== Chaetomium thermophilum Eukaryotic translation initiation factor 6 (TIF6) ==

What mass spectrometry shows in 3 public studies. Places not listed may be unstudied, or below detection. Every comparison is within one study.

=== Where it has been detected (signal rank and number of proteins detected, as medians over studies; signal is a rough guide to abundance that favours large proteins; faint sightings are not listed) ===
  cultured cells  #450 of 5000 (1 study)
  mycelium  #1600 of 3700 (1 study)

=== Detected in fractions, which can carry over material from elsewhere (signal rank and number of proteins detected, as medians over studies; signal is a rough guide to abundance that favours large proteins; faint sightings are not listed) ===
  cultured cells, high-molecular-weight SEC fractions  #490 of 3000 (1 study)